# Small molecules identified in raw highbush blueberries (Vaccinium corymbosum)

Whole raw garden blueberries were extracted with ethanol and profiled by reversed-phase LC-MS/MS in positive ion mode. Compounds were named by matching fragment spectra to spectral libraries, which names only a fraction of what the fruit contains.

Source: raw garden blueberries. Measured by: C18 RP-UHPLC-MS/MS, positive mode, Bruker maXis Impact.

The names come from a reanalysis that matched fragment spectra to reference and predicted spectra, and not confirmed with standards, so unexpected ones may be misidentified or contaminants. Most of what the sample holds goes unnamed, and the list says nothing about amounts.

- 1-beta-D-Glucopyranosyl-tryptophan
- 3,4-Dimethoxycinnamic acid
- Chlorogenic acid
- Citric acid
- Phenylalanine
- Tryptophan

Chlorogenic acid, a caffeoylquinic ester typical of blueberries, appears alongside citric acid, the fruit's main organic acid. A methoxylated cinnamic acid and a tryptophan glucoside are also listed.